Title: Succinate--CoA ligase [GDP-forming] subunit beta, mitochondrial (SUCLG2), Homo sapiens (entries 1 to 279 of 1116)

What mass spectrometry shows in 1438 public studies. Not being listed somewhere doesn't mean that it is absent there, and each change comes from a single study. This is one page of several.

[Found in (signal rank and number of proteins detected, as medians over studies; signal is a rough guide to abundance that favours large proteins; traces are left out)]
  kidney tubulointerstitium  no. 90 of 6800 (1 study)
  jejunal enterocytes  no. 110 of 6200 (1 study)
  left atrium  no. 140 of 5300 (1 study)
  right atrium  no. 140 of 5200 (2 studies)
  liver spheroids  no. 120 of 3700 (2 studies, 71 to 180)
  kidney  no. 110 of 2700 (10 studies, middle half 91 to 130)
  kidney tubules  no. 140 of 5000 (1 study)
  colon goblet cells  no. 180 of 6800 (1 study)
  451Lu cells  no. 150 of 4000 (1 study)
  proximal tubular epithelial cells  no. 190 of 6400 (1 study)
  synovial membrane  no. 210 of 7000 (1 study)
  heart left ventricle  no. 150 of 3100 (5 studies, 57 to 270)
  CD4+CCR6+ T cells  no. 190 of 5000 (1 study)
  ileum  no. 160 of 3500 (1 study)
  pancreatic stroma  no. 130 of 2000 (1 study)
  kidney cortex  no. 200 of 4600 (2 studies, 170 to 240)
  N/TERT-1 keratinocytes  no. 260 of 6900 (1 study)
  hepatocytes  no. 190 of 3500 (7 studies, 95 to 330)
  jejunal mucosa  no. 260 of 6400 (1 study)
  left ventricle  no. 230 of 5000 (5 studies, 130 to 310)
  ileal surface epithelium  no. 100 of 1100 (1 study)
  tubulointerstitium  no. 120 of 1300 (1 study)
  hepatocyte spheroids  no. 180 of 3200 (3 studies, 180 to 330)
  induced hepatocytes  no. 250 of 5900 (1 study)
  giant cell tumor of bone cells  no. 280 of 7000 (1 study)
  mammary xenograft tumor (Homo sapiens with Mus musculus)  no. 300 of 8100 (1 study)
  choroid plexus organoids  no. 280 of 6300 (1 study)
  primary hepatocytes  no. 250 of 4900 (3 studies, 210 to 280)
  liver  no. 250 of 4700 (21 studies, middle half 210 to 360)
  left ventricle myocardium  no. 190 of 2700 (3 studies, 84 to 640)
  retinal pigment epithelium  no. 310 of 7100 (1 study)
  iPSC-derived retinal pigment epithelium  no. 320 of 7600 (1 study)
  cultured breast cell line  no. 320 of 6900 (1 study)
  terminal ileum  no. 150 of 1500 (1 study)
  colon mucosa  no. 240 of 3700 (4 studies, 220 to 340)
  osteoblasts  no. 340 of 7100 (1 study)
  KMS-34 cells  no. 280 of 4700 (1 study)
  astrocytes (Homo sapiens with Human immunodeficiency virus 1 with Severe acute respiratory syndrome coronavirus 2)  no. 310 of 5600 (1 study)
  ascending colon  no. 200 of 2300 (1 study)
  small intestine epithelium  no. 120 of 890 (1 study)
  occipital artery  no. 270 of 4200 (1 study)
  right ventricle myocardium  no. 220 of 2600 (1 study)
  Panc 10.05 cells  no. 330 of 5500 (1 study)
  mesangial cells  no. 370 of 6800 (1 study)
  low-grade serous ovarian carcinoma cell lines  no. 330 of 5500 (1 study)
  temporal artery  no. 290 of 4200 (1 study)
  prostate tumor orthograft (Homo sapiens with Mus musculus)  no. 250 of 3000 (1 study)
  interventricular septum  no. 340 of 5400 (1 study)
  lung microvascular endothelial cells  no. 320 of 4600 (1 study)
  left atrial appendage  no. 220 of 2200 (1 study)
  right atrial appendage  no. 300 of 3900 (1 study)
  LS1034 cells  no. 420 of 7900 (1 study)
  Caco-2 cells (Homo sapiens with Severe acute respiratory syndrome coronavirus 2)  no. 340 of 5100 (4 studies, 200 to 800)
  Hep3B2.1-7 cells  no. 400 of 6600 (1 study)
  PEO1 cells  no. 390 of 6300 (1 study)
  JJN-3 cells  no. 460 of 8400 (1 study)
  CD3+ T cells  no. 280 of 3100 (1 study)
  adipocytes  no. 310 of 3700 (2 studies, 200 to 410)
  MDA-MB-435 cells  no. 230 of 2000 (1 study)
  LS180 cells  no. 530 of 11000 (1 study)
  myospheres  no. 250 of 2500 (1 study)
  OE19 cells  no. 290 of 3200 (1 study)
  colon  no. 340 of 4300 (9 studies, middle half 190 to 430)
  CuFi-5 cells  no. 310 of 3700 (1 study)
  astrocytes (Homo sapiens with Severe acute respiratory syndrome coronavirus 2)  no. 390 of 5600 (1 study)
  liver microtissues  no. 190 of 1300 (1 study)
  exocrine pancreas  no. 400 of 5800 (2 studies, 310 to 500)
  differentiated neural progenitor cells  no. 410 of 5900 (1 study)
  GP2d cells  no. 420 of 6200 (1 study)
  pericytes (Homo sapiens with Severe acute respiratory syndrome coronavirus 2)  no. 430 of 6500 (1 study)
  transplanted colon organoids  no. 370 of 4700 (1 study)
  HepaRG cells  no. 250 of 2200 (3 studies, 200 to 370)
  pericytes  no. 440 of 6500 (1 study)
  NCI-H929 cells  no. 500 of 8500 (1 study)
  thyroid gland  no. 340 of 4000 (3 studies, 330 to 660)
  patient-derived tumoroids  no. 450 of 6600 (1 study)
  osteosarcoma cells  no. 460 of 7100 (1 study)
  Huh7 cells (Homo sapiens with MERS coronavirus)  no. 460 of 6900 (1 study)
  pericytes (Homo sapiens with Human immunodeficiency virus 1 with Severe acute respiratory syndrome coronavirus 2)  no. 450 of 6500 (1 study)
  valve interstitial cells  no. 490 of 7600 (1 study)
  B cells  no. 300 of 2900 (3 studies, 260 to 420)
  UPMM3 cells  no. 330 of 3200 (1 study)
  prostate cancer cells  no. 480 of 7100 (3 studies, 400 to 980)
  colon cancer cells  no. 450 of 6100 (1 study)
  heart  no. 290 of 2400 (6 studies, 230 to 320)
  prostate cancer organoids  no. 500 of 7100 (1 study)
  cervical squamous cell carcinoma cells  no. 470 of 6300 (1 study)
  proximal colon  no. 230 of 1600 (1 study)
  naive T cells  no. 440 of 5400 (1 study)
  chronic lymphocytic leukemia cells  no. 380 of 3800 (3 studies, 370 to 480)
  cancer-associated fibroblasts  no. 510 of 6700 (2 studies, 450 to 560)
  hepatocyte-like cells  no. 360 of 3300 (1 study)
  bladder cancer cell lines  no. 440 of 4900 (1 study)
  liver metastasis  no. 530 of 7000 (1 study)
  Huh7 cells (Homo sapiens with SARS coronavirus)  no. 510 of 6500 (1 study)
  HCA2 fibroblasts  no. 280 of 2000 (1 study)
  peripheral blood mononuclear cells  no. 500 of 5900 (5 studies, 170 to 880)
  soleus muscle  no. 460 of 4700 (2 studies, 420 to 490)
  distal colon  no. 260 of 1600 (1 study)
  A549-hACE2 cells  no. 550 of 6700 (1 study)
  myocardium  no. 360 of 2800 (1 study)
  bone marrow plasma cells  no. 470 of 4900 (2 studies, 160 to 780)
  tumor  no. 530 of 6200 (1 study)
  duodenum  no. 250 of 1300 (2 studies, 240 to 250)
  SNU-C5 cells (Homo sapiens with Escherichia coli)  no. 650 of 9100 (1 study)
  T24 cells  no. 510 of 5700 (3 studies, 510 to 1900)
  endometrium  no. 430 of 4000 (1 study)
  rectal cancer  no. 430 of 4000 (1 study)
  cultured adipocytes  no. 530 of 6000 (1 study)
  NUGC-4 cells  no. 330 of 2300 (1 study)
  bronchoalveolar lavage fluid  no. 470 of 4600 (1 study)
  skin tumor  no. 560 of 6500 (1 study)
  memory T cells  no. 520 of 5500 (1 study)
  esophagus  no. 410 of 3400 (5 studies, 240 to 1200)
  SNU-C5 cells  no. 620 of 8000 (1 study)
  enteroids  no. 560 of 6300 (1 study)
  THP-1 macrophages (Homo sapiens with Vaccinia virus)  no. 600 of 7200 (1 study)
  BT-20 cells  no. 550 of 6000 (2 studies, 440 to 660)
  WM239A cells  no. 600 of 7200 (1 study)
  VCaP cells  no. 560 of 6300 (2 studies, 420 to 700)
  nasal mucosa  no. 350 of 2400 (2 studies, 280 to 410)
  iPSC-derived microglia  no. 490 of 4800 (4 studies, 270 to 540)
  pancreas  no. 420 of 3600 (6 studies, 260 to 680)
  A549-hACE2 cells (Homo sapiens with Severe acute respiratory syndrome coronavirus 2)  no. 580 of 6700 (1 study)
  intestinal organoid monolayers (Homo sapiens with microbial community)  no. 570 of 6300 (1 study)
  NUGC cells  no. 340 of 2200 (1 study)
  UPMM2 cells  no. 400 of 3000 (1 study)
  EA.hy926 cells  no. 640 of 7900 (2 studies, 410 to 880)
  peripheral blood leukocytes  no. 470 of 4100 (1 study)
  LNCaP cells  no. 520 of 5000 (8 studies, middle half 340 to 680)
  LNCaP AI cells  no. 600 of 6700 (1 study)
  conventional CD4+ T cells  no. 400 of 3000 (1 study)
  T47D cells  no. 490 of 4300 (8 studies, middle half 410 to 740)
  HepAD38 cells  no. 500 of 4400 (1 study)
  ovarian tumor  no. 650 of 7300 (3 studies, 610 to 860)
  kidney tubular epithelial cells  no. 740 of 9200 (1 study)
  SK-MEL-28 cells  no. 640 of 7000 (2 studies, 460 to 820)
  Calu-3 cells  no. 660 of 7400 (2 studies, 370 to 960)
  brown adipocytes  no. 430 of 3100 (1 study)
  regulatory T cells  no. 430 of 3100 (1 study)
  TEX cells  no. 640 of 6800 (1 study)
  SK-BR-3 cells  no. 590 of 5600 (3 studies, 320 to 870)
  ME-1 cells  no. 600 of 5800 (1 study)
  breast  no. 510 of 4200 (4 studies, 410 to 760)
  gastric cancer cell lines  no. 690 of 7500 (1 study)
  MRC-5 cells (Homo sapiens with Simian adenovirus Y25 with Severe acute respiratory syndrome coronavirus 2)  no. 620 of 5900 (1 study)
  SW1463 cells  no. 750 of 8600 (1 study)
  exocrine pancreas parenchyma  no. 400 of 2500 (1 study)
  head and neck squamous cell carcinoma tumor  no. 780 of 9200 (1 study)
  pancreatic duct-like organoids  no. 580 of 5200 (2 studies, 490 to 680)
  CD4+ T cells  no. 590 of 5200 (4 studies, 400 to 740)
  KM12L4a cells  no. 620 of 5600 (1 study)
  testis  no. 520 of 3900 (2 studies, 250 to 780)
  iris  no. 440 of 2800 (1 study)
  SF188 cells  no. 440 of 2800 (1 study)
  mitral valve  no. 460 of 3000 (1 study)
  ABC-1 cells  no. 490 of 3300 (1 study)
  honeycomb cyst airway  no. 500 of 3500 (1 study)
  Kasumi-1 cells  no. 570 of 4500 (3 studies, 420 to 1100)
  SD-1 cells  no. 640 of 5700 (1 study)
  SNU-423 cells  no. 700 of 6600 (1 study)
  HCC1937 cells  no. 550 of 4100 (1 study)
  U-87 MG cells  no. 620 of 5200 (4 studies, 530 to 1400)
  Caco-2 cells  no. 610 of 4900 (6 studies, 160 to 1500)
  MM.1S cells  no. 650 of 5600 (8 studies, middle half 520 to 740)
  fibroblasts (Homo sapiens with Human betaherpesvirus 5)  no. 720 of 6900 (1 study)
  MCF7 and T47D cells  no. 750 of 7400 (1 study)
  induced regulatory T cells  no. 520 of 3500 (1 study)
  dermal lymphatic endothelial cells  no. 600 of 4600 (1 study)
  Calu-3 cells (Homo sapiens with Severe acute respiratory syndrome coronavirus 2)  no. 760 of 7400 (4 studies, 330 to 1200)
  HepG2 cells  no. 670 of 5800 (21 studies, middle half 490 to 850)
  ovarian carcinoma  no. 590 of 4400 (1 study)
  skin-derived mast cells  no. 560 of 4100 (1 study)
  LGG275 astrocytoma cells  no. 640 of 5300 (1 study)
  colorectal tumor  no. 560 of 4000 (5 studies, 260 to 740)
  HBLAK cells  no. 440 of 2400 (1 study)
  Hs 578T cells  no. 680 of 5800 (1 study)
  MEL202 R625G-DEG cells  no. 790 of 7900 (1 study)
  KM12C cells  no. 740 of 6800 (1 study)
  colorectal adenoma  no. 650 of 5200 (2 studies, 370 to 920)
  Huh7 cells (Homo sapiens with Severe acute respiratory syndrome coronavirus 2)  no. 690 of 5900 (2 studies, 590 to 800)
  breast cell lines  no. 440 of 2300 (1 study)
  mammary epithelial and breast cancer cell lines  no. 590 of 4300 (1 study)
  OMM2.5 cells  no. 520 of 3400 (1 study)
  SGBS preadipocytes  no. 460 of 2600 (1 study)
  pancreatic tumor  no. 650 of 5100 (4 studies, 430 to 790)
  gingival epithelial cells  no. 310 of 1100 (1 study)
  HFFF-TERT fibroblasts (Homo sapiens with Human betaherpesvirus 5)  no. 770 of 7000 (2 studies, 630 to 920)
  UPMD2 cells  no. 520 of 3200 (1 study)
  A549 cells (Homo sapiens with Influenza A virus)  no. 780 of 7100 (4 studies, 340 to 1300)
  OCI-Ly1 cells  no. 830 of 7900 (1 study)
  tumor pericytes  no. 690 of 5600 (1 study)
  SKM-1 cells  no. 720 of 6000 (1 study)
  NCI-H292 cells  no. 420 of 2000 (1 study)
  HFFF-TERT fibroblasts (Homo sapiens with Vaccinia virus)  no. 790 of 6900 (2 studies, 600 to 990)
  GAMG cells  no. 800 of 7000 (2 studies, 620 to 970)
  B-ALL cells  no. 410 of 1800 (1 study)
  LS174T cells  no. 660 of 4700 (2 studies, 620 to 700)
  HFFF-TERT fibroblasts  no. 800 of 6900 (2 studies, 570 to 1000)
  SU.86.86 cells  no. 870 of 7900 (1 study)
  diffuse intrinsic pontine glioma cells  no. 560 of 3300 (1 study)
  cultured cancer cells  no. 900 of 8300 (1 study)
  BT-474 cells  no. 750 of 5800 (4 studies, 360 to 920)
  leukemic stem/progenitor cells  no. 870 of 7800 (1 study)
  1BR3-hTERT cells  no. 850 of 7400 (1 study)
  RPMI-8226 cells  no. 690 of 4900 (3 studies, 440 to 1000)
  AML blasts  no. 760 of 5800 (2 studies, 610 to 910)
  OKF6/TERT1 cells  no. 640 of 4100 (1 study)
  MM6 cells  no. 770 of 5900 (1 study)
  HMC3 cells  no. 910 of 8100 (2 studies, 760 to 1100)
  placental villi (Homo sapiens with Zika virus)  no. 580 of 3200 (1 study)
  HUVEC-CS cells  no. 800 of 5900 (1 study)
  DKFZ-BT40 cells  no. 780 of 5600 (1 study)
  AsPC-1 cells  no. 660 of 4000 (3 studies, 260 to 830)
  prostate tumor xenograft  no. 400 of 1500 (1 study)
  hCMEC/D3 cells  no. 770 of 5500 (2 studies, 470 to 1100)
  iPSC-derived macrophages  no. 700 of 4500 (4 studies, 250 to 780)
  placental villi  no. 590 of 3200 (1 study)
  SIG-M5 cells  no. 800 of 5800 (1 study)
  fibroblasts (Homo sapiens with human cytomegalovirus)  no. 850 of 6600 (1 study)
  luminal progenitor cells  no. 800 of 5800 (1 study)
  jejunal enteroids  no. 860 of 6700 (1 study)
  adipose tissue mast cells  no. 570 of 3000 (1 study)
  A549 cells (Homo sapiens with Human adenovirus C serotype 5)  no. 790 of 5600 (1 study)
  pleura  no. 790 of 5500 (1 study)
  small airway  no. 540 of 2600 (1 study)
  naive B cells  no. 610 of 3300 (2 studies, 470 to 750)
  TT cells  no. 960 of 8100 (1 study)
  MCF10A cells  no. 720 of 4500 (10 studies, middle half 610 to 900)
  skin mast cells  no. 580 of 2900 (1 study)
  HFFF2 cells  no. 880 of 6700 (1 study)
  SUM159PT cells  no. 800 of 5600 (6 studies, 500 to 1800)
  A-498 cells  no. 780 of 5300 (2 studies, 470 to 1100)
  AML cells  no. 820 of 5800 (4 studies, 560 to 1000)
  intestine  no. 520 of 2400 (2 studies, 420 to 630)
  A549 cells (Homo sapiens with Simian adenovirus Y25 with Severe acute respiratory syndrome coronavirus 2)  no. 860 of 6400 (1 study)
  A549 cells  no. 850 of 6200 (30 studies, middle half 700 to 1100)
  OVCAR-3 cells  no. 930 of 7300 (3 studies, 550 to 1300)
  glioblastoma primary cells  no. 610 of 3200 (1 study)
  bone marrow stromal stem cells  no. 660 of 3700 (1 study)
  tumor-associated macrophages  no. 750 of 4700 (2 studies, 670 to 830)
  colon submucosa/wall  no. 600 of 3000 (1 study)
  CHME3 cells  no. 680 of 3800 (1 study)
  iPSC-derived endothelial cells  no. 910 of 6700 (1 study)
  22Rv1 cells  no. 790 of 5100 (9 studies, middle half 560 to 1200)
  MCF7-TR cells  no. 620 of 3100 (1 study)
  GSC456 glioblastoma stem cells  no. 930 of 7000 (1 study)
  H441 cells  no. 970 of 7600 (3 studies, 470 to 1100)
  MOLT-4 cells  no. 830 of 5600 (2 studies, 690 to 980)
  alveolar type 2 epithelial cells  no. 570 of 2600 (1 study)
  hepatic progenitor cells  no. 650 of 3400 (1 study)
  patient-derived glioblastoma cells  no. 720 of 4100 (1 study)
  CD4+ CAR-T cells  no. 800 of 5100 (1 study)
  hepatic stellate cells  no. 900 of 6400 (1 study)
  SCC13 cells  no. 740 of 4400 (1 study)
  SW1990 cells  no. 940 of 7000 (1 study)
  peripheral blood leukemia cells  no. 850 of 5600 (3 studies, 650 to 850)
  OMM2.3 cells  no. 650 of 3300 (1 study)
  anterior lens capsule  no. 840 of 5500 (1 study)
  adrenal gland  no. 900 of 6300 (3 studies, 780 to 940)
  intracellular in epithelial cells (Pseudomonas aeruginosa with Homo sapiens)  no. 740 of 4200 (1 study)
  pancreatic tumor epithelium  no. 640 of 3200 (1 study)
  colorectal cancer organoids  no. 770 of 4600 (4 studies, 430 to 1500)
  monocytes (Homo sapiens with Zika virus)  no. 610 of 2800 (1 study)
  bone marrow mesenchymal stem cells  no. 720 of 4000 (3 studies, 300 to 800)
  HSC-6 cells  no. 650 of 3200 (1 study)
  AMO-1 cells  no. 720 of 3900 (2 studies, 480 to 960)
  stem cell-derived cardiomyocyte aggregates  no. 720 of 4000 (1 study)
  lymphoblastoid cells  no. 690 of 3600 (2 studies, 560 to 820)
  ovarian clear cell carcinoma cells  no. 900 of 6100 (1 study)
  intestinal epithelial cell monolayers  no. 850 of 5500 (1 study)
  lung tumor  no. 790 of 4700 (5 studies, 520 to 1100)
  ML-2 cells  no. 880 of 5800 (1 study)
  MDA-MB-415 cells  no. 730 of 4000 (1 study)
  fibroblasts (Homo sapiens with Murine respirovirus)  no. 990 of 7300 (1 study)
  subcutaneous adipose tissue  no. 640 of 3100 (4 studies, 390 to 1100)
  MD55A3 cells  no. 1000 of 7700 (1 study)
  microglia  no. 990 of 7200 (1 study)
  RS4;11 cells  no. 890 of 5800 (1 study)